# AIR1 – Protein AIR1 in Saccharomyces cerevisiae

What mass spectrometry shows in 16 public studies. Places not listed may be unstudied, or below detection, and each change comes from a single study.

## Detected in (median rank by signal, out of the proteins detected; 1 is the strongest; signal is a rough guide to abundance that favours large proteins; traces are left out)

cultured cells; no. 2000 of 4000 (11 studies, middle half 1800 to 2400)

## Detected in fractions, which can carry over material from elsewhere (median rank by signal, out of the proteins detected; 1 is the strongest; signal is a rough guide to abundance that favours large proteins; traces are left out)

cultured cells, nucleus; no. 960 of 3400 (1 study)

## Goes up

Saccharomyces cerevisiae cells; 30 min recovery vs YPE growth, wild type: 2.6x (n=3)
Saccharomyces cerevisiae cells; 2 h recovery vs YPE growth, wild type: 4.4x (n=3)

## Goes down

wild-type Saccharomyces cerevisiae cells grown in SCD medium; tunicamycin (4 h) vs untreated: 2x (n=4)
Saccharomyces cerevisiae BY4741 cells; 2 h glycerol at 37°C vs glucose, wild type: 1.7x (n=4)
haploid Saccharomyces cerevisiae cells grown in SCD medium; prior heat shock vs no heat shock, 1 h glucose starvation with antimycin A: 1.7x (n=4)

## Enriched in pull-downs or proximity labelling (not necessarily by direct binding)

anti-FLAG pull-downs from Saccharomyces cerevisiae cells; FLAG-tagged Jlp2 pull-down vs HA-tagged Jlp2 control: 10x (n=4)

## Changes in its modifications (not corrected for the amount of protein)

S25 phosphorylation (P40507): Saccharomyces cerevisiae cells grown in synthetic dextrose complete medium; rapamycin for 1 h vs untreated, in npr1 deletion cells: 1.9x lower (n=3)
S37 phosphorylation (P40507): Saccharomyces cerevisiae cells grown in synthetic dextrose complete medium; rapamycin for 1 h vs untreated, in npr1 deletion cells: 1.7x lower (n=3)